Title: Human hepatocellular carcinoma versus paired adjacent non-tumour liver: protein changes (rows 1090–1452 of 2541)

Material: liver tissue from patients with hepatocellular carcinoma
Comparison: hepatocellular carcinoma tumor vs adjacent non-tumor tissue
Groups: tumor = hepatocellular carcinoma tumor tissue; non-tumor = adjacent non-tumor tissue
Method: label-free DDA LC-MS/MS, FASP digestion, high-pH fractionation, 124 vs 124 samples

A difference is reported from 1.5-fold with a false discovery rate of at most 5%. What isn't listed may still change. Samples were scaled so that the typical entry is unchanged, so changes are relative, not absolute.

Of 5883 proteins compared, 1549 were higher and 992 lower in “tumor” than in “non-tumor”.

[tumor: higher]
ADAR [P55265] | 2.4×, q=9e-28
GTPBP10 [A4D1E9] | 2.4×, q=4e-08
NUP188 [Q5SRE5] | 2.4×, q=1e-09
ADIPOQ [Q15848] | 2.4×, q=8e-11
NEK7 [Q8TDX7] | 2.4×, q=6e-14
RIMOC1 [A6NDU8] | 2.4×, q=8e-11
WDR26 [Q9H7D7] | 2.4×, q=4e-15
MRPL4 [Q9BYD3] | 2.4×, q=3e-17
PEX1 [O43933] | 2.4×, q=5e-09
SMARCE1 [Q969G3] | 2.4×, q=2e-11
BZW2 [Q9Y6E2] | 2.4×, q=3e-16
BCAM [P50895] | 2.4×, q=3e-10
PPP4R2 [Q9NY27] | 2.4×, q=4e-18
RBM22 [Q9NW64] | 2.4×, q=5e-10
DNAJC10 [Q8IXB1] | 2.4×, q=2e-11
DPF2 [Q92785] | 2.4×, q=1e-06
FAF1 [Q9UNN5] | 2.4×, q=6e-18
PHAX [Q9H814] | 2.4×, q=6e-08
TCAF1 [Q9Y4C2] | 2.4×, q=5e-07
CREBBP [Q92793] | 2.4×, q=0.0002
NUP160 [Q12769] | 2.4×, q=1e-13
ACTL6A [O96019] | 2.4×, q=8e-15
RABGAP1L [Q5R372] | 2.4×, q=5e-06
BAG2 [O95816] | 2.4×, q=2e-10
RHEB [Q15382] | 2.4×, q=1e-23
TRMT1L [Q7Z2T5] | 2.4×, q=2e-07
TFPI [P10646] | 2.4×, q=1e-09
UBA2 [Q9UBT2] | 2.4×, q=7e-19
EDC4 [Q6P2E9] | 2.4×, q=7e-16
ZMYM3 [Q14202] | 2.4×, q=0.002
GIPC1 [O14908] | 2.4×, q=2e-10
YTHDF3 [Q7Z739] | 2.4×, q=8e-22
RANBP9 [Q96S59] | 2.4×, q=5e-08
RALGAPB [Q86X10] | 2.4×, q=2e-15
COPS7B [Q9H9Q2] | 2.4×, q=7e-16
EBNA1BP2 [Q99848] | 2.4×, q=2e-05
U2AF1 [Q01081] | 2.4×, q=2e-10
PRG4 [Q92954] | 2.4×, q=9e-07
RFC2 [P35250] | 2.4×, q=1e-06
PPIL4 [Q8WUA2] | 2.4×, q=2e-07
IKBIP [Q70UQ0] | 2.4×, q=5e-14
HDAC1 [Q13547] | 2.4×, q=2e-23
METTL3 [Q86U44] | 2.4×, q=6e-13
AQR [O60306] | 2.4×, q=4e-07
LYAR [Q9NX58] | 2.4×, q=2e-09
AKAP8L [Q9ULX6] | 2.4×, q=5e-08
VPS11 [Q9H270] | 2.4×, q=2e-08
CCDC6 [Q16204] | 2.4×, q=2e-15
MRPL53 [Q96EL3] | 2.4×, q=6e-11
NUP88 [Q99567] | 2.4×, q=9e-16
NAA10 [P41227] | 2.4×, q=4e-15
RPP40 [O75818] | 2.4×, q=4e-06
CLASP1 [Q7Z460] | 2.4×, q=2e-21
NSUN2 [Q08J23] | 2.4×, q=1e-25
SLC5A6 [Q9Y289] | 2.4×, q=0.0002
Q6ZSR9 Uncharacterized protein FLJ45252 | 2.4×, q=1e-11
C5orf22 [Q49AR2] | 2.4×, q=0.007
RPP30 [P78346] | 2.4×, q=9e-12
BCAS2 [O75934] | 2.4×, q=7e-07
SLC4A2 [P04920] | 2.4×, q=1e-06
PRKAA2 [P54646] | 2.4×, q=8e-05
PAG1 [Q9NWQ8] | 2.4×, q=3e-05
PPP6R1 [Q9UPN7] | 2.4×, q=3e-12
FMNL1 [O95466] | 2.4×, q=6e-06
NAP1L1 [P55209] | 2.4×, q=9e-29
CNOT1 [A5YKK6] | 2.4×, q=1e-30
NUDCD3 [Q8IVD9] | 2.4×, q=5e-15
PSME4 [Q14997] | 2.4×, q=5e-10
NUP62 [P37198] | 2.3×, q=2e-14
CNOT9 [Q92600] | 2.3×, q=5e-15
GTF2F1 [P35269] | 2.3×, q=6e-13
SERPINH1 [P50454] | 2.3×, q=2e-19
SART3 [Q15020] | 2.3×, q=3e-25
PSEN1 [P49768] | 2.3×, q=6e-09
POLE3 [Q9NRF9] | 2.3×, q=8e-06
COL4A1 [P02462] | 2.3×, q=4e-06
MSI1 [O43347] | 2.3×, q=0.0002
OTUD6B [Q8N6M0] | 2.3×, q=2e-05
PNPT1 [Q8TCS8] | 2.3×, q=1e-20
THOC3 [Q96J01] | 2.3×, q=1e-08
NIP7 [Q9Y221] | 2.3×, q=0.002
IPO4 [Q8TEX9] | 2.3×, q=2e-16
POLR2B [P30876] | 2.3×, q=7e-18
ZAP70 [P43403] | 2.3×, q=1e-05
PPP4C [P60510] | 2.3×, q=4e-20
SF3B4 [Q15427] | 2.3×, q=1e-10
ARID1A [O14497] | 2.3×, q=9e-07
DOCK4 [Q8N1I0] | 2.3×, q=8e-10
CALCOCO2 [Q13137] | 2.3×, q=5e-10
ASH2L [Q9UBL3] | 2.3×, q=6e-14
S100A10 [P60903] | 2.3×, q=1e-18
USP19 [O94966] | 2.3×, q=1e-12
ALDH18A1 [P54886] | 2.3×, q=4e-15
STAT5A [P42229] | 2.3×, q=8e-06
MCU [Q8NE86] | 2.3×, q=6e-06
ANKZF1 [Q9H8Y5] | 2.3×, q=0.0001
THUMPD3 [Q9BV44] | 2.3×, q=1e-11
SLC35A2 [P78381] | 2.3×, q=3e-07
MRPS7 [Q9Y2R9] | 2.3×, q=2e-15
NAA50 [Q9GZZ1] | 2.3×, q=8e-13
PURB [Q96QR8] | 2.3×, q=2e-12
RING1 [Q06587] | 2.3×, q=2e-09
DAGLB [Q8NCG7] | 2.3×, q=3e-06
MRPL12 [P52815] | 2.3×, q=1e-16
PTCD3 [Q96EY7] | 2.3×, q=3e-19
PDS5B [Q9NTI5] | 2.3×, q=1e-12
TRIP4 [Q15650] | 2.3×, q=6e-11
CSNK1A1 [P48729] | 2.3×, q=1e-09
DDX56 [Q9NY93] | 2.3×, q=4e-06
CCAR1 [Q8IX12] | 2.3×, q=1e-27
EPS15L1 [Q9UBC2] | 2.3×, q=1e-22
BUD31 [P41223] | 2.3×, q=4e-15
RUVBL2 [Q9Y230] | 2.3×, q=7e-25
ARMC8 [Q8IUR7] | 2.3×, q=7e-11
RBBP7 [Q16576] | 2.3×, q=1e-18
ACOT7 [O00154] | 2.3×, q=2e-13
PPP1R8 [Q12972] | 2.3×, q=1e-13
AP3B1 [O00203] | 2.3×, q=1e-27
STX16 [O14662] | 2.3×, q=3e-09
CDK5 [Q00535] | 2.3×, q=1e-13
CPSF7 [Q8N684] | 2.3×, q=7e-13
B3GAT3 [O94766] | 2.3×, q=2e-08
CPSF6 [Q16630] | 2.3×, q=9e-15
LRRC14 [Q15048] | 2.3×, q=7e-05
CNOT3 [O75175] | 2.3×, q=3e-12
PCID2 [Q5JVF3] | 2.3×, q=4e-12
EHD4 [Q9H223] | 2.3×, q=9e-27
RCOR1 [Q9UKL0] | 2.3×, q=3e-07
SRRT [Q9BXP5] | 2.3×, q=3e-28
TRIP12 [Q14669] | 2.3×, q=1e-07
TBC1D2B [Q9UPU7] | 2.3×, q=5e-06
CLNS1A [P54105] | 2.3×, q=3e-06
DDX42 [Q86XP3] | 2.3×, q=2e-22
NF1 [P21359] | 2.3×, q=1e-05
CDC23 [Q9UJX2] | 2.3×, q=3e-05
GGH [Q92820] | 2.3×, q=2e-11
TRMT6 [Q9UJA5] | 2.3×, q=0.04
POLR1C [O15160] | 2.3×, q=1e-08
COG5 [Q9UP83] | 2.2×, q=3e-11
WDR33 [Q9C0J8] | 2.2×, q=3e-06
ATP2B2 [Q01814] | 2.2×, q=4e-10
MAZ [P56270] | 2.2×, q=8e-05
HDAC3 [O15379] | 2.2×, q=0.0001
FOCAD [Q5VW36] | 2.2×, q=9e-08
NUP93 [Q8N1F7] | 2.2×, q=1e-20
ZC3HC1 [Q86WB0] | 2.2×, q=2e-13
EXD2 [Q9NVH0] | 2.2×, q=1e-08
ARHGAP18 [Q8N392] | 2.2×, q=6e-06
PBXIP1 [Q96AQ6] | 2.2×, q=2e-13
PNO1 [Q9NRX1] | 2.2×, q=3e-05
GSK3A [P49840] | 2.2×, q=1e-09
MRPL41 [Q8IXM3] | 2.2×, q=9e-11
TATDN1 [Q6P1N9] | 2.2×, q=2e-13
CEMIP2 [Q9UHN6] | 2.2×, q=3e-08
PPP1R2 [P41236] | 2.2×, q=1e-13
SRSF11 [Q05519] | 2.2×, q=1e-14
ZFPL1 [O95159] | 2.2×, q=2e-12
ASCC3 [Q8N3C0] | 2.2×, q=1e-10
CHTOP [Q9Y3Y2] | 2.2×, q=2e-07
TBC1D5 [Q92609] | 2.2×, q=1e-17
PDPK1/PDPK2P [O15530] | 2.2×, q=7e-13
RIOX1 [Q9H6W3] | 2.2×, q=0.04
RBM17 [Q96I25] | 2.2×, q=2e-09
UCHL1 [P09936] | 2.2×, q=2e-05
GTPBP4 [Q9BZE4] | 2.2×, q=0.003
MICU1 [Q9BPX6] | 2.2×, q=0.0008
PIGO [Q8TEQ8] | 2.2×, q=2e-06
GTF2H2 [Q13888] | 2.2×, q=3e-05
PRP4K [Q13523] | 2.2×, q=4e-10
ATP6V0A1 [Q93050] | 2.2×, q=4e-15
PRPF8 [Q6P2Q9] | 2.2×, q=4e-21
PROX1 [Q92786] | 2.2×, q=8e-05
RANGAP1 [P46060] | 2.2×, q=4e-25
RAB3GAP2 [Q9H2M9] | 2.2×, q=1e-26
NUP214 [P35658] | 2.2×, q=2e-16
GOLGA3 [Q08378] | 2.2×, q=3e-17
LPCAT1 [Q8NF37] | 2.2×, q=6e-06
SNRNP200 [O75643] | 2.2×, q=7e-28
DDX54 [Q8TDD1] | 2.2×, q=1e-05
VPS52 [Q8N1B4] | 2.2×, q=2e-09
MYO1G [B0I1T2] | 2.2×, q=4e-05

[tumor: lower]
MMAB [Q96EY8] | 2.4×, q=5e-10
EXOC3L4 [Q17RC7] | 2.4×, q=6e-12
XYLB [O75191] | 2.4×, q=1e-11
FHL1 [Q13642] | 2.4×, q=8e-15
DNAJB9 [Q9UBS3] | 2.4×, q=0.0002
GATM [P50440] | 2.4×, q=8e-18
APRT [P07741] | 2.4×, q=1e-30
AIFM1 [O95831] | 2.4×, q=3e-30
MAOB [P27338] | 2.3×, q=9e-22
PC [P11498] | 2.3×, q=1e-18
G6PC1 [P35575] | 2.3×, q=6e-09
TMBIM6 [P55061] | 2.3×, q=6e-12
SCLY [Q96I15] | 2.3×, q=2e-15
HBA1 [P69905] | 2.3×, q=1e-14
DEFA3/DEFA1 [P59666] | 2.3×, q=1e-07
ASMTL [O95671] | 2.3×, q=2e-13
ESD [P10768] | 2.3×, q=1e-30
AK3 [Q9UIJ7] | 2.3×, q=1e-26
ASGR1 [P07306] | 2.3×, q=2e-21
AADAC [P22760] | 2.3×, q=5e-16
PCBD1 [P61457] | 2.3×, q=1e-20
HIBCH [Q6NVY1] | 2.3×, q=8e-25
MEMO1 [Q9Y316] | 2.3×, q=6e-20
COX5A [P20674] | 2.3×, q=4e-18
SEPHS2 [Q99611] | 2.3×, q=2e-15
SLC25A11 [Q02978] | 2.3×, q=2e-30
MCCC1 [Q96RQ3] | 2.3×, q=2e-19
FOLR2 [P14207] | 2.3×, q=9e-11
ATP5PD [O75947] | 2.3×, q=2e-23
LSS [P48449] | 2.3×, q=2e-12
TPP2 [P29144] | 2.3×, q=1e-27
BPTF [Q12830] | 2.3×, q=0.02
CLIC2 [O15247] | 2.3×, q=5e-12
XPNPEP3 [Q9NQH7] | 2.3×, q=1e-15
CRYZ [Q08257] | 2.3×, q=2e-23
NOCT [Q9UK39] | 2.3×, q=3e-08
C1RL [Q9NZP8] | 2.3×, q=4e-09
COX6A1 [P12074] | 2.3×, q=2e-08
COQ6 [Q9Y2Z9] | 2.3×, q=6e-12
CPOX [P36551] | 2.3×, q=4e-16
NIPSNAP3A [Q9UFN0] | 2.3×, q=6e-10
ERP29 [P30040] | 2.3×, q=1e-30
SLC22A9 [Q8IVM8] | 2.3×, q=3e-07
CPT2 [P23786] | 2.3×, q=7e-19
PEBP1 [P30086] | 2.3×, q=1e-27
CYBB [P04839] | 2.3×, q=5e-11
MAOA [P21397] | 2.3×, q=2e-19
SUCLG2 [Q96I99] | 2.3×, q=8e-24
ALDH5A1 [P51649] | 2.2×, q=2e-22
SFXN1 [Q9H9B4] | 2.2×, q=9e-24
BPGM [P07738] | 2.2×, q=2e-09
SNCA [P37840] | 2.2×, q=2e-05
MVD [P53602] | 2.2×, q=4e-16
PGRMC2 [O15173] | 2.2×, q=1e-30
STOM [P27105] | 2.2×, q=8e-19
NUBPL [Q8TB37] | 2.2×, q=3e-07
CD36 [P16671] | 2.2×, q=6e-11
TM7SF2 [O76062] | 2.2×, q=1e-05
MTHFS [P49914] | 2.2×, q=1e-17
MT-CO2 [P00403] | 2.2×, q=2e-16
AGXT [P21549] | 2.2×, q=6e-14
ALDH1A2 [O94788] | 2.2×, q=0.0002
MT-ND4 [P03905] | 2.2×, q=1e-06
GYPA [P02724] | 2.2×, q=2e-05
ALDH1A1 [P00352] | 2.2×, q=1e-20
NNT [Q13423] | 2.2×, q=8e-22
PECR [Q9BY49] | 2.2×, q=1e-17
PXMP2 [Q9NR77] | 2.2×, q=2e-13
ADH5 [P11766] | 2.2×, q=1e-30
DPYD [Q12882] | 2.2×, q=4e-14
SLC26A1 [Q9H2B4] | 2.2×, q=2e-08
EHBP1 [Q8NDI1] | 2.2×, q=2e-10
EVA1A [Q9H8M9] | 2.2×, q=5e-08
SLC25A4 [P12235] | 2.2×, q=6e-14
CLRN3 [Q8NCR9] | 2.2×, q=0.003
TXNRD2 [Q9NNW7] | 2.2×, q=1e-17
UGT1A6 [P19224] | 2.2×, q=6e-10
ANXA6 [P08133] | 2.2×, q=2e-25
ETFA [P13804] | 2.2×, q=5e-26
LAP3 [P28838] | 2.2×, q=7e-10
ESRP2 [Q9H6T0] | 2.2×, q=2e-09
HBB [P68871] | 2.2×, q=2e-16
EHHADH [Q08426] | 2.2×, q=5e-15
APEH [P13798] | 2.2×, q=1e-30
GIMAP8 [Q8ND71] | 2.2×, q=7e-10
CARHSP1 [Q9Y2V2] | 2.2×, q=1e-18
ATP5PB [P24539] | 2.2×, q=1e-30
GRAMD4 [Q6IC98] | 2.2×, q=3e-06
DNAJC11 [Q9NVH1] | 2.2×, q=5e-11
EHD1 [Q9H4M9] | 2.2×, q=1e-30
MGMT [P16455] | 2.2×, q=3e-18
HEBP1 [Q9NRV9] | 2.2×, q=3e-26
MBLAC2 [Q68D91] | 2.2×, q=4e-09
AKR7A2 [O43488] | 2.2×, q=1e-21
IQGAP2 [Q13576] | 2.2×, q=3e-20
TRIM23 [P36406] | 2.2×, q=3e-16
MRI1 [Q9BV20] | 2.1×, q=7e-13
GLRX [P35754] | 2.1×, q=7e-21
ACOT1 [Q86TX2] | 2.1×, q=1e-16
OSBPL3 [Q9H4L5] | 2.1×, q=0.03
PRKAA1 [Q13131] | 2.1×, q=4e-28
PGPEP1 [Q9NXJ5] | 2.1×, q=2e-08
MCFD2 [Q8NI22] | 2.1×, q=6e-09
AIG1 [Q9NVV5] | 2.1×, q=1e-09
MGST2 [Q99735] | 2.1×, q=8e-19
TRIM31 [Q9BZY9] | 2.1×, q=3e-07
CBR3 [O75828] | 2.1×, q=2e-10
NDUFB5 [O43674] | 2.1×, q=6e-14
ERGIC1 [Q969X5] | 2.1×, q=1e-13
KYAT3 [Q6YP21] | 2.1×, q=3e-12
KBTBD11 [O94819] | 2.1×, q=0.0003
LIPC [P11150] | 2.1×, q=8e-07
PLCD1 [P51178] | 2.1×, q=5e-10
RTN4 [Q9NQC3] | 2.1×, q=4e-19
HSD17B10 [Q99714] | 2.1×, q=9e-24
GSTT1 [P30711] | 2.1×, q=3e-06
SLC39A14 [Q15043] | 2.1×, q=4e-15
COX5B [P10606] | 2.1×, q=2e-16
PRPS2 [P11908] | 2.1×, q=7e-13
COX6C [P09669] | 2.1×, q=1e-10
PIPOX [Q9P0Z9] | 2.1×, q=1e-11
PDIA5 [Q14554] | 2.1×, q=4e-18
COX6B1 [P14854] | 2.1×, q=1e-15
GLOD4 [Q9HC38] | 2.1×, q=1e-25
RETSAT [Q6NUM9] | 2.1×, q=2e-15
DDAH1 [O94760] | 2.1×, q=8e-15
ATP5MG [O75964] | 2.1×, q=2e-25
VSIG4 [Q9Y279] | 2.1×, q=3e-06
CNDP2 [Q96KP4] | 2.1×, q=2e-30
ARVCF [O00192] | 2.1×, q=8e-08
AK2 [P54819] | 2.1×, q=1e-25
MT-CO3 [P00414] | 2.1×, q=3e-14
EFHD1 [Q9BUP0] | 2.1×, q=0.0001
AK4 [P27144] | 2.1×, q=4e-15
TPMT [P51580] | 2.1×, q=5e-14
NDUFA3 [O95167] | 2.1×, q=9e-14
FGD4 [Q96M96] | 2.1×, q=7e-11
PALM2AKAP2 [Q9Y2D5] | 2.1×, q=9e-14
RNF170 [Q96K19] | 2.1×, q=1e-07
UFSP2 [Q9NUQ7] | 2.1×, q=8e-15
L2HGDH [Q9H9P8] | 2.1×, q=1e-14
LMF1 [Q96S06] | 2.1×, q=2e-07
ALDH3A2 [P51648] | 2.1×, q=2e-16
NDUFA4 [O00483] | 2.1×, q=3e-15
PCYOX1 [Q9UHG3] | 2.1×, q=7e-27
CNTFR [P26992] | 2×, q=0.01
MT-CO1 [P00395] | 2×, q=1e-08
GNB4 [Q9HAV0] | 2×, q=6e-08
CYP2C18 [P33260] | 2×, q=3e-05
ADI1 [Q9BV57] | 2×, q=7e-10
ATP5F1D [P30049] | 2×, q=4e-17
GRB14 [Q14449] | 2×, q=7e-09
SFXN2 [Q96NB2] | 2×, q=3e-07
SUCLG1 [P53597] | 2×, q=2e-22
COQ3 [Q9NZJ6] | 2×, q=5e-14
AZU1 [P20160] | 2×, q=0.001
ARL6IP1 [Q15041] | 2×, q=3e-09
NOS3 [P29474] | 2×, q=7e-09
ATP5MK [Q96IX5] | 2×, q=4e-23
PTK2B [Q14289] | 2×, q=2e-06
NIPSNAP1 [Q9BPW8] | 2×, q=1e-18
CRAT [P43155] | 2×, q=3e-12
FKBP2 [P26885] | 2×, q=2e-23
PRKAG1 [P54619] | 2×, q=3e-21
CERS4 [Q9HA82] | 2×, q=3e-09
RDH11 [Q8TC12] | 2×, q=1e-14
AGPAT3 [Q9NRZ7] | 2×, q=7e-11
UQCRFS1 [P47985] | 2×, q=6e-12
RNASET2 [O00584] | 2×, q=4e-12
GALE [Q14376] | 2×, q=1e-20
IDH1 [O75874] | 2×, q=4e-25
PITPNA [Q00169] | 2×, q=9e-21
ISOC2 [Q96AB3] | 2×, q=1e-15
PCBD2 [Q9H0N5] | 2×, q=7e-09
KDSR [Q06136] | 2×, q=2e-13
TMEM120A [Q9BXJ8] | 2×, q=1e-14
IDH2 [P48735] | 2×, q=1e-27
IGHM [P01871] | 2×, q=4e-08
CBR1 [P16152] | 2×, q=2e-19
VWA8 [A3KMH1] | 2×, q=2e-09
COMTD1 [Q86VU5] | 2×, q=5e-08
FERMT2 [Q96AC1] | 2×, q=1e-30